# Bos taurus COL3A1, Collagen alpha-1(III) chain

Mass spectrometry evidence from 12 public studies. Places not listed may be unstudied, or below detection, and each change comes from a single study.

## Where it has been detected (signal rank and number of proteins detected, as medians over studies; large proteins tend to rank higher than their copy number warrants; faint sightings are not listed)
• foodcrust  no. 14 of 230 (1 study)
• granulosa cells  no. 120 of 4100 (1 study)
• endometrial epithelial cells  no. 86 of 1700 (1 study)
• testis  no. 490 of 4400 (1 study)
• myoblasts  no. 1400 of 4800 (1 study)
• corpus luteum  no. 1100 of 1700 (1 study)
• rumen epithelium  no. 1500 of 3000 (1 study)
• anterior pituitary  no. 2100 of 3800 (1 study)

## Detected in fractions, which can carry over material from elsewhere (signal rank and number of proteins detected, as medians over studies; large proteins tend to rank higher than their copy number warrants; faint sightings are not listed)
• articular cartilage, culture medium  no. 14 of 470 (1 study)
• endometrium, decellularized extracellular matrix  no. 34 of 1900 (1 study)
• bone, hydroxylamine extract  no. 35 of 410 (1 study)
• bone, hydroxylamine extract of residue  no. 30 of 290 (1 study)
• ovarian cortex, decellularized extracellular matrix  no. 130 of 1900 (1 study)
• oviduct, decellularized extracellular matrix  no. 170 of 2500 (1 study)
• bone, guanidine HCl extract  no. 90 of 620 (1 study)
• ovarian medulla, decellularized extracellular matrix  no. 220 of 2200 (1 study)
• blood serum, filter-retained particles  no. 170 of 1100 (1 study)

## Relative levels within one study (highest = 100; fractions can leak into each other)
• endometrium decellularized extracellular matrix 100, ovarian cortex decellularized extracellular matrix 27, oviduct decellularized extracellular matrix 19, ovarian medulla decellularized extracellular matrix 13

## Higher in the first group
• estrous cycle day >18 vs day 13-17 (regression), in corpus luteum of German Fleckvieh dairy cows: 2.9x (n=8)
• conventional differentiation medium vs undifferentiated myoblasts in myoblast medium, in primary bovine myoblast lines derived from skeletal muscle and expanded in culture: 2.1x (n=2)

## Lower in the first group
• TNFα/IL-6/sIL-6R cytokines vs untreated, in culture medium of knee articular cartilage explants from 1-2-week-old calves: 1.9x (n=3)
• mechanical injury vs uninjured, in culture medium of knee articular cartilage explants from 1-2-week-old calves: 1.6x (n=3)
• dexamethasone vs untreated, in culture medium of knee articular cartilage explants from 1-2-week-old calves: 5x (n=3)

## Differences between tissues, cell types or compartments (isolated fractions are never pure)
• endometrium vs oviduct, in Bos taurus decellularized extracellular matrix: 4.8x higher (n=10)